== Arabidopsis thaliana Thioesterase domain-containing protein (At3g61200) ==

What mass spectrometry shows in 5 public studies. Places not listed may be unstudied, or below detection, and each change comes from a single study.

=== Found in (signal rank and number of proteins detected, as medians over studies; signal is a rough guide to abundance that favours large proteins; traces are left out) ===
- root [no. 4200 of 7300 (2 studies, 3800 to 4600)]

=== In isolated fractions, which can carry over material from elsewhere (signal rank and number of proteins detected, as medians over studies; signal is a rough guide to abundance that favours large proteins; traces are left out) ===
- pollen, mitochondria [no. 250 of 880 (1 study)]

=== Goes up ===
- Arabidopsis thaliana cell suspension cultures | light-grown vs dark-grown | 2.2× (n=4)
- Arabidopsis thaliana Col-0 plants | nitrogen starvation vs control with nitrogen | 2.2× (n=4)
- Arabidopsis thaliana plants | nitrogen starvation vs control with nitrogen, in atg5 knockout | 2× (n=4)
- Arabidopsis thaliana plants | nitrogen starvation vs control with nitrogen, in atg7 knockout | 5.7× (n=4)
- Arabidopsis thaliana plants | nitrogen starvation vs control with nitrogen, in atg8 nine-gene mutant | 2.6× (n=4)